== Spag6, Sperm-associated antigen 6 in Mus musculus ==

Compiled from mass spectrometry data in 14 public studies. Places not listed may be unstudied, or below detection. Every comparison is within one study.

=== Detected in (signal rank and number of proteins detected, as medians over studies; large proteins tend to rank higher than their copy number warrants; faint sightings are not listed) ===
- sperm; rank 460 of 4200 (3 studies, 330 to 650)
- alveolar type 2 cells; rank 1500 of 3700 (1 study)
- round spermatids; rank 2100 of 6100 (2 studies, 2000 to 2200)
- testis; rank 2100 of 5500 (4 studies, 1900 to 3000)
- lung; rank 3700 of 7400 (2 studies, 2700 to 4700)

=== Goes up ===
- round spermatids vs late diplotene spermatocytes, in sorted male germ cells from mouse testis: 6.8x (n=3)

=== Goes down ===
- Tmem232 knockout vs wild type, in sperm from the cauda epididymis of 8-week-old male mice: 2.8x (n=3)
- Mov10l1 conditional knockout vs littermate control, in testes of adult mice: 2.9x (n=5)
- NHWD870 (4 mg/kg, 3 weeks) vs untreated, in testis of six-week-old male C57 mice: 2.2x (n=3)